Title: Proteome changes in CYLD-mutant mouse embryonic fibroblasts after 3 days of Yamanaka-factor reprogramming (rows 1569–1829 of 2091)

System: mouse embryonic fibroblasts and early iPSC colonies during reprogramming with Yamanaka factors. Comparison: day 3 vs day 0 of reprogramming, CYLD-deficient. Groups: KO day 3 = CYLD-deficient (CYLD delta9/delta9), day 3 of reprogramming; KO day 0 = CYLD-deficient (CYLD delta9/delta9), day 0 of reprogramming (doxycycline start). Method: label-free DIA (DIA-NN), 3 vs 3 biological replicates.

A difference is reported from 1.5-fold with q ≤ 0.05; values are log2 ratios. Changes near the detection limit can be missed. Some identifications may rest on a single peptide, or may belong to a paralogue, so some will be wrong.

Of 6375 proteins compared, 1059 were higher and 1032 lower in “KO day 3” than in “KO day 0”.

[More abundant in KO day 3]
Nars2 (Asparaginyl-tRNA synthetase) | +0.7, 3/3 agree
Pus10 (tRNA pseudouridine synthase Pus10) | +0.7, 3/3 agree
Blmh (Bleomycin hydrolase) | +0.7, 3/3 agree
Vps26c (Vacuolar protein sorting-associated protein 26C) | +0.7, 3/3 agree
Mnat1 (CDK-activating kinase assembly factor MAT1) | +0.7, 3/3 agree
Cwf19l1 (CWF19-like protein 1) | +0.7, 3/3 agree
Ebna1bp2 (Probable rRNA-processing protein EBP2) | +0.7, 3/3 agree
Erh (Enhancer of rudimentary homolog) | +0.7, 3/3 agree
Rrp9 (U3 small nucleolar RNA-interacting protein 2) | +0.7, 3/3 agree
Zdhhc6 (Palmitoyltransferase ZDHHC6) | +0.7, 3/3 agree
Exosc4 (Exosome complex component RRP41) | +0.7, 3/3 agree
Sf3b5 (Splicing factor 3B subunit 5) | +0.7, 3/3 agree
Cep55 (Centrosomal protein of 55 kDa) | +0.7, 3/3 agree
Glod4 (Glyoxalase domain-containing protein 4) | +0.7, 3/3 agree
Cdca5 (Sororin) | +0.7, 3/3 agree
Tyms (Thymidylate synthase) | +0.7, 3/3 agree
Wdr46 (WD repeat-containing protein 46) | +0.7, 3/3 agree
Herc4 (Probable E3 ubiquitin-protein ligase HERC4) | +0.7, 3/3 agree
Ddx27 (Probable ATP-dependent RNA helicase DDX27) | +0.7, 3/3 agree
Micu1 (Calcium uptake protein 1, mitochondrial) | +0.7, 3/3 agree
Retsat (All-trans-retinol 13,14-reductase) | +0.7, 3/3 agree
Thap11 (THAP domain-containing protein 11) | +0.7, 3/3 agree
Mettl15 (12S rRNA N(4)-cytidine methyltransferase METTL15) | +0.7, 3/3 agree
Pfkm (ATP-dependent 6-phosphofructokinase, muscle type) | +0.7, 3/3 agree
Cab39/Cab39l (Calcium-binding protein 39) | +0.7, 3/3 agree
Utp6 (U3 small nucleolar RNA-associated protein 6 homolog) | +0.7, 3/3 agree
Jmjd6 (Bifunctional arginine demethylase and lysyl-hydroxylase JMJD6) | +0.7, 3/3 agree
Cdk7 (Cyclin-dependent kinase 7) | +0.7, 3/3 agree
Rfc4 (Replication factor C subunit 4) | +0.7, 3/3 agree
Cops7b (COP9 signalosome complex subunit 7b) | +0.7, 3/3 agree
Tcp1 (T-complex protein 1 subunit alpha) | +0.7, 3/3 agree
Hspb1 (Heat shock protein beta-1) | +0.7, 3/3 agree
Git1 (ARF GTPase-activating protein GIT1) | +0.7, 3/3 agree
Scrn2 (Secernin-2) | +0.7, 3/3 agree
Osbpl11 (Oxysterol-binding protein-related protein 11) | +0.7, 3/3 agree
Gfus (GDP-L-fucose synthase) | +0.7, 3/3 agree
Fam114a2 (Protein FAM114A2) | +0.7, 3/3 agree
Rabggtb (Geranylgeranyl transferase type-2 subunit beta) | +0.7, 3/3 agree
Glrx5 (Glutaredoxin-related protein 5, mitochondrial) | +0.7, 3/3 agree
Rpa2 (Replication protein A 32 kDa subunit) | +0.7, 3/3 agree
Mrps14 (Small ribosomal subunit protein uS14m) | +0.7, 3/3 agree
Srfbp1 (Serum response factor-binding protein 1) | +0.7, 3/3 agree
Eya3 (Protein phosphatase EYA3) | +0.7, 3/3 agree
Acap2 (Arf-GAP with coiled-coil, ANK repeat and PH domain-containing protein 2) | +0.7, 3/3 agree
Myg1 (MYG1 exonuclease) | +0.7, 3/3 agree
Rpf1 (Ribosome production factor 1) | +0.7, 3/3 agree
Gstp1 (Glutathione S-transferase P 1) | +0.7, 3/3 agree
Relch (RAB11-binding protein RELCH) | +0.7, 3/3 agree
Nvl (Nuclear valosin-containing protein-like) | +0.7, 3/3 agree
Nmral1 (NmrA-like family domain-containing protein 1) | +0.7, 3/3 agree
Chmp2b (Charged multivesicular body protein 2b) | +0.7, 3/3 agree
Exoc6b (Exocyst complex component 6B) | +0.7, 3/3 agree
Ak3 (GTP:AMP phosphotransferase AK3, mitochondrial) | +0.7, 3/3 agree
Gemin6 (Gem-associated protein 6) | +0.7, 3/3 agree
Nab1 (NGFI-A-binding protein 1) | +0.7, 3/3 agree
Ints5 (Integrator complex subunit 5) | +0.7, 3/3 agree
Ddx56 (Probable ATP-dependent RNA helicase DDX56) | +0.7, 3/3 agree
Stk10 (Serine/threonine-protein kinase 10) | +0.7, 3/3 agree
Atp6v0c (V-type proton ATPase 16 kDa proteolipid subunit c) | +0.7, 3/3 agree
Polr3k (DNA-directed RNA polymerase III subunit RPC10) | +0.7, 3/3 agree
Snx1 (Sorting nexin-1) | +0.7, 3/3 agree
Urb2 (URB2 ribosome biogenesis 2 homolog (S. cerevisiae)) | +0.7, 3/3 agree
Hars2 (Histidine--tRNA ligase, mitochondrial) | +0.7, 3/3 agree
Acat1 (Acetyl-CoA acetyltransferase, mitochondrial) | +0.7, 3/3 agree
Mterf4 (Transcription termination factor 4, mitochondrial) | +0.7, 3/3 agree
Txn (Thioredoxin) | +0.7, 3/3 agree
Agrn (Agrin) | +0.7, 3/3 agree
Vbp1 (Prefoldin subunit 3) | +0.7, 3/3 agree
Bysl (Bystin) | +0.7, 3/3 agree
Cry1/Cry2 (Cryptochrome-1) | +0.7, 3/3 agree
Limk2 (LIM domain kinase 2) | +0.7, 3/3 agree
Agfg2 (Arf-GAP domain and FG repeat-containing protein 2) | +0.7, 3/3 agree
Grsf1 (G-rich sequence factor 1) | +0.7, 3/3 agree
Cse1l (Exportin-2) | +0.7, 3/3 agree
Hspa12a (Heat shock 70 kDa protein 12A) | +0.7, 3/3 agree
Hint1 (Adenosine 5'-monophosphoramidase HINT1) | +0.7, 3/3 agree
Mterf2 (Transcription termination factor 2, mitochondrial) | +0.7, 3/3 agree
Eif2b5 (Translation initiation factor eIF2B subunit epsilon) | +0.7, 3/3 agree
Kdm2b (Lysine-specific demethylase 2B) | +0.7, 3/3 agree
Map2k2 (Dual specificity mitogen-activated protein kinase kinase 2) | +0.7, 3/3 agree
Eif6 (Eukaryotic translation initiation factor 6) | +0.7, 3/3 agree
Metap1 (Methionine aminopeptidase 1) | +0.7, 3/3 agree
Uba2 (SUMO-activating enzyme subunit 2) | +0.7, 3/3 agree
Mms19 (MMS19 nucleotide excision repair protein homolog) | +0.7, 3/3 agree
Xpnpep1 (Xaa-Pro aminopeptidase 1) | +0.7, 3/3 agree
Polr1e (DNA-directed RNA polymerase I subunit RPA49) | +0.7, 3/3 agree
Tma16 (Translation machinery-associated protein 16) | +0.7, 3/3 agree
Kdm1a (Lysine-specific histone demethylase 1A) | +0.7, 3/3 agree
Gfm1 (Elongation factor G, mitochondrial) | +0.7, 3/3 agree
Tnpo3 (Transportin-3) | +0.7, 3/3 agree
Nadk (NAD kinase) | +0.7, 3/3 agree
Prps1 (Ribose-phosphate pyrophosphokinase 1) | +0.7, 3/3 agree
Ppp2r5d (Serine/threonine-protein phosphatase 2A 56 kDa regulatory subunit) | +0.7, 3/3 agree
Mrpl49 (Large ribosomal subunit protein mL49) | +0.7, 3/3 agree
Gtpbp1 (GTP-binding protein 1) | +0.7, 3/3 agree
Trim32 (E3 ubiquitin-protein ligase TRIM32) | +0.7, 3/3 agree
Fam185a (Protein FAM185A) | +0.7, 3/3 agree
Tprkb (EKC/KEOPS complex subunit Tprkb) | +0.7, 3/3 agree
Tpp1 (Tripeptidyl-peptidase 1) | +0.7, 3/3 agree
Patz1 (POZ (BTB) and AT hook-containing zinc finger 1) | +0.7, 3/3 agree
Ranbp1 (Ran-specific GTPase-activating protein) | +0.7, 3/3 agree
Pcna (Proliferating cell nuclear antigen) | +0.7, 3/3 agree
Znf512 (Zinc finger protein 512) | +0.7, 3/3 agree
Ptgr1 (Prostaglandin reductase 1) | +0.7, 3/3 agree
Slc25a42 (Mitochondrial coenzyme A transporter SLC25A42) | +0.7, 3/3 agree
Diaph1 (Protein diaphanous homolog 1) | +0.7, 3/3 agree
Foxk1 (Forkhead box protein K1) | +0.7, 3/3 agree
Ruvbl2 (RuvB-like 2) | +0.7, 3/3 agree
Pmpca (Mitochondrial-processing peptidase subunit alpha) | +0.7, 3/3 agree
Cdkn1a (Cyclin-dependent kinase inhibitor 1) | +0.7, 3/3 agree
Phb1 (Prohibitin 1) | +0.7, 3/3 agree
Ftsj3 (pre-rRNA 2'-O-ribose RNA methyltransferase FTSJ3) | +0.7, 3/3 agree
Pnp (Purine nucleoside phosphorylase) | +0.7, 3/3 agree
Ide (Insulin-degrading enzyme) | +0.7, 3/3 agree
Ptges3 (Prostaglandin E synthase 3) | +0.7, 3/3 agree
Ppp2r5c/Ppp2r5e/Ppp2r5b (Serine/threonine-protein phosphatase 2A 56 kDa regulatory subunit gamma isoform) | +0.7, 3/3 agree
Zkscan1 (Zinc finger protein with KRAB and SCAN domains 1) | +0.7, 3/3 agree
Mrpl48 (Large ribosomal subunit protein mL48) | +0.7, 3/3 agree
Grwd1 (Glutamate-rich WD repeat-containing protein 1) | +0.7, 3/3 agree
B4gat1 (Beta-1,4-glucuronyltransferase 1) | +0.7, 3/3 agree
Arhgef6/Arhgef7 (Rho guanine nucleotide exchange factor 6) | +0.7, 3/3 agree
Dhx30 (ATP-dependent RNA helicase DHX30) | +0.7, 3/3 agree
Stat3 (Signal transducer and activator of transcription 3) | +0.7, 3/3 agree
Nol9 (Polynucleotide 5'-hydroxyl-kinase NOL9) | +0.7, 3/3 agree
Aimp2 (Aminoacyl tRNA synthase complex-interacting multifunctional protein 2) | +0.7, 3/3 agree
Ahcyl2/Ahcyl1 (Putative adenosylhomocysteinase 3) | +0.7, 3/3 agree
Mrpl13 (Large ribosomal subunit protein uL13m) | +0.7, 3/3 agree
Cct4 (T-complex protein 1 subunit delta) | +0.7, 3/3 agree
Rps6ka3 (Ribosomal protein S6 kinase alpha-3) | +0.7, 3/3 agree
Surf2 (Surfeit locus protein 2) | +0.7, 3/3 agree
Pes1 (Pescadillo homolog) | +0.6, 3/3 agree

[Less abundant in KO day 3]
Pex26 (Peroxisome assembly protein 26) | -0.7, 3/3 agree
Atrn (Attractin) | -0.7, 3/3 agree
Picalm (Phosphatidylinositol-binding clathrin assembly protein) | -0.7, 3/3 agree
Cbx4 (E3 SUMO-protein ligase CBX4) | -0.7, 3/3 agree
Galns (N-acetylgalactosamine-6-sulfatase) | -0.7, 3/3 agree
Clip2 (CAP-Gly domain-containing linker protein 2) | -0.7, 3/3 agree
Scfd1 (Sec1 family domain-containing protein 1) | -0.7, 3/3 agree
Cox6c (Cytochrome c oxidase subunit 6C) | -0.7, 3/3 agree
Nipa1 (Magnesium transporter NIPA1) | -0.7, 3/3 agree
Septin8 (Septin-8) | -0.7, 3/3 agree
Ppp4r3b (Serine/threonine-protein phosphatase 4 regulatory subunit 3B) | -0.7, 3/3 agree
Timp3 (Metalloproteinase inhibitor 3) | -0.7, 3/3 agree
Triobp (TRIO and F-actin-binding protein) | -0.7, 3/3 agree
Vcl (Vinculin) | -0.7, 3/3 agree
Marveld1 (MARVEL domain-containing protein 1) | -0.7, 3/3 agree
Tmem131 (Transmembrane protein 131) | -0.7, 3/3 agree
Agps (Alkyldihydroxyacetonephosphate synthase, peroxisomal) | -0.7, 3/3 agree
Rbm15b (Putative RNA-binding protein 15B) | -0.7, 3/3 agree
Washc1 (WASH complex subunit 1) | -0.7, 3/3 agree
Wls (Protein wntless homolog) | -0.7, 3/3 agree
Manf (Mesencephalic astrocyte-derived neurotrophic factor) | -0.7, 3/3 agree
Junb (Transcription factor JunB) | -0.7, 3/3 agree
Stx8 (Syntaxin-8) | -0.7, 3/3 agree
Srpra (Signal recognition particle receptor subunit alpha) | -0.7, 3/3 agree
Samd4a (Protein Smaug homolog 1) | -0.7, 3/3 agree
Gaa (Lysosomal alpha-glucosidase) | -0.7, 3/3 agree
Nus1 (Dehydrodolichyl diphosphate synthase complex subunit Nus1) | -0.7, 3/3 agree
Obsl1 (Obscurin-like protein 1) | -0.7, 3/3 agree
Atp6v0a4/Atp6v0a1 (V-type proton ATPase 116 kDa subunit a 4) | -0.7, 3/3 agree
Alas1 (5-aminolevulinate synthase, non-specific, mitochondrial) | -0.7, 3/3 agree
Atp6v1d (V-type proton ATPase subunit D) | -0.7, 3/3 agree
Stim1 (Stromal interaction molecule 1) | -0.7, 3/3 agree
Mxra8 (Matrix remodeling-associated protein 8) | -0.7, 3/3 agree
Fkbp9 (Peptidyl-prolyl cis-trans isomerase FKBP9) | -0.7, 3/3 agree
Metap2 (Methionine aminopeptidase 2) | -0.7, 3/3 agree
Ufl1 (E3 UFM1-protein ligase 1) | -0.7, 3/3 agree
Atp6v1f (V-type proton ATPase subunit F) | -0.7, 3/3 agree
Lmf1 (Lipase maturation factor 1) | -0.7, 3/3 agree
Trerf1 (Transcriptional-regulating factor 1) | -0.7, 3/3 agree
Lrp1 (Prolow-density lipoprotein receptor-related protein 1) | -0.7, 3/3 agree
Srprb (Signal recognition particle receptor subunit beta) | -0.7, 3/3 agree
Cdc42bpa (Serine/threonine-protein kinase MRCK alpha) | -0.7, 3/3 agree
Rnft1 (E3 ubiquitin-protein ligase RNFT1) | -0.7, 3/3 agree
Abcd3 (ATP-binding cassette sub-family D member 3) | -0.7, 3/3 agree
Trim56 (E3 ubiquitin-protein ligase TRIM56) | -0.7, 3/3 agree
Topors (E3 ubiquitin-protein ligase Topors) | -0.7, 3/3 agree
Slc39a6 (Zinc transporter ZIP6) | -0.7, 3/3 agree
Gpnmb (Transmembrane glycoprotein NMB) | -0.7, 3/3 agree
Rab5a (Ras-related protein Rab-5A) | -0.7, 3/3 agree
Lpp (Lipoma-preferred partner homolog) | -0.7, 3/3 agree
Cyb5r1 (NADH-cytochrome b5 reductase 1) | -0.7, 3/3 agree
Phactr4 (Phosphatase and actin regulator 4) | -0.7, 3/3 agree
Slc39a7 (Zinc transporter SLC39A7) | -0.7, 3/3 agree
Hdlbp (Vigilin) | -0.7, 3/3 agree
Map3k7 (Mitogen-activated protein kinase kinase kinase 7) | -0.7, 3/3 agree
Med12 (Mediator of RNA polymerase II transcription subunit 12) | -0.7, 3/3 agree
Ppp1r11 (E3 ubiquitin-protein ligase PPP1R11) | -0.7, 3/3 agree
Prkcsh (Glucosidase 2 subunit beta) | -0.7, 3/3 agree
Rsbn1 (Lysine-specific demethylase 9) | -0.7, 3/3 agree
Lman2l (VIP36-like protein) | -0.7, 3/3 agree
S1pr3 (Sphingosine 1-phosphate receptor 3) | -0.7, 2/2 agree
Tmem245 (Transmembrane protein 245) | -0.7, 3/3 agree
Stau2 (Double-stranded RNA-binding protein Staufen homolog 2) | -0.7, 3/3 agree
Renbp (N-acylglucosamine 2-epimerase) | -0.7, 3/3 agree
Col6a3 (Collagen, type VI, alpha 3) | -0.7, 3/3 agree
Efnb1 (Ephrin-B1) | -0.7, 3/3 agree
Ikbip (Inhibitor of nuclear factor kappa-B kinase-interacting protein) | -0.7, 3/3 agree
Ckap4 (Cytoskeleton-associated protein 4) | -0.7, 3/3 agree
Serpinh1 (Serpin H1) | -0.7, 3/3 agree
Zfp512b (Zinc finger protein 512B) | -0.7, 3/3 agree
Wwp1/Itch/Wwp2 (NEDD4-like E3 ubiquitin-protein ligase WWP1) | -0.7, 3/3 agree
Stam2 (Signal transducing adapter molecule 2) | -0.7, 3/3 agree
Ndufs2 (NADH dehydrogenase [ubiquinone] iron-sulfur protein 2, mitochondrial) | -0.7, 3/3 agree
Zfr (Zinc finger RNA-binding protein) | -0.7, 3/3 agree
Cpeb4 (Cytoplasmic polyadenylation element-binding protein 4) | -0.7, 3/3 agree
Npat (Protein NPAT) | -0.7, 3/3 agree
Serf2 (Small EDRK-rich factor 2) | -0.7, 3/3 agree
Alg11 (GDP-Man:Man(3)GlcNAc(2)-PP-Dol alpha-1,2-mannosyltransferase) | -0.7, 3/3 agree
Sumf2 (Inactive C-alpha-formylglycine-generating enzyme 2) | -0.7, 3/3 agree
Dysf (Dysferlin) | -0.7, 3/3 agree
Luc7l2/Luc7l (Putative RNA-binding protein Luc7-like 2) | -0.7, 3/3 agree
Gigyf2 (GRB10-interacting GYF protein 2) | -0.7, 3/3 agree
Wfs1 (Wolframin) | -0.7, 3/3 agree
Sec63 (Translocation protein SEC63 homolog) | -0.7, 3/3 agree
Bud13 (BUD13 homolog) | -0.7, 3/3 agree
Loxl1 (Lysyl oxidase homolog 1) | -0.7, 3/3 agree
Jak1 (Tyrosine-protein kinase JAK1) | -0.7, 3/3 agree
Cd151 (CD151 antigen) | -0.7, 3/3 agree
Spcs1 (Signal peptidase complex subunit 1) | -0.7, 3/3 agree
Ogdhl (oxoglutarate dehydrogenase (succinyl-transferring)) | -0.7, 3/3 agree
Arfrp1 (ADP-ribosylation factor-related protein 1) | -0.7, 3/3 agree
Saal1 (Protein SAAL1) | -0.7, 3/3 agree
Spats2l (SPATS2-like protein) | -0.7, 3/3 agree
Daxx (Death domain-associated protein 6) | -0.7, 2/2 agree
Alx4/Prrx1/Shox2 (Homeobox protein aristaless-like 4) | -0.7, 3/3 agree
Ndufs5 (NADH dehydrogenase [ubiquinone] iron-sulfur protein 5) | -0.7, 3/3 agree
Tmlhe (Trimethyllysine dioxygenase, mitochondrial) | -0.7, 3/3 agree
Dnajc16 (DnaJ homolog subfamily C member 16) | -0.7, 3/3 agree
Prkar2b (cAMP-dependent protein kinase type II-beta regulatory subunit) | -0.7, 3/3 agree
Nsrp1 (Nuclear speckle splicing regulatory protein 1) | -0.7, 3/3 agree
Pofut2 (GDP-fucose protein O-fucosyltransferase 2) | -0.7, 3/3 agree
Rufy1 (RUN and FYVE domain-containing protein 1) | -0.7, 3/3 agree
Znf592 (Zinc finger protein 592) | -0.7, 3/3 agree
Reps1 (RalBP1-associated Eps domain-containing protein 1) | -0.7, 3/3 agree
Rab4b (Ras-related protein Rab-4B) | -0.7, 3/3 agree
Cic (Protein capicua homolog) | -0.7, 3/3 agree
Plxna1 (Plexin-A1) | -0.7, 3/3 agree
Lamtor4 (Ragulator complex protein LAMTOR4) | -0.7, 3/3 agree
Fam76a (Protein FAM76A) | -0.7, 3/3 agree
Sec22a (Vesicle-trafficking protein SEC22a) | -0.7, 3/3 agree
Lmf2 (Lipase maturation factor 2) | -0.7, 3/3 agree
Dpm1 (Dolichol-phosphate mannosyltransferase subunit 1) | -0.7, 3/3 agree
Lnpk (Endoplasmic reticulum junction formation protein lunapark) | -0.7, 3/3 agree
Ctsb (Cathepsin B) | -0.7, 3/3 agree
Mgp (Matrix Gla protein) | -0.7, 3/3 agree
Hexim1 (Protein HEXIM1) | -0.7, 3/3 agree
Adnp (Activity-dependent neuroprotector homeobox protein) | -0.7, 3/3 agree
Ctsl (Procathepsin L) | -0.7, 3/3 agree
Hs2st1 (Heparan sulfate 2-O-sulfotransferase 1) | -0.7, 3/3 agree
Vamp3 (Vesicle-associated membrane protein 3) | -0.7, 3/3 agree
Cercam (Inactive glycosyltransferase 25 family member 3) | -0.7, 3/3 agree
Srsf4 (Serine/arginine-rich splicing factor 4) | -0.7, 3/3 agree
P4hb (Protein disulfide-isomerase) | -0.7, 3/3 agree
Ppl (Periplakin) | -0.7, 3/3 agree
Acot9 (Acyl-coenzyme A thioesterase 9, mitochondrial) | -0.7, 3/3 agree
Vps37d (Vacuolar protein sorting-associated protein 37D) | -0.7, 3/3 agree
Chid1 (Chitinase domain-containing protein 1) | -0.7, 3/3 agree
Map1a (Microtubule-associated protein 1A) | -0.7, 3/3 agree
Hspa1b (Heat shock 70 kDa protein 1B) | -0.7, 3/3 agree
Maged1 (Melanoma-associated antigen D1) | -0.7, 3/3 agree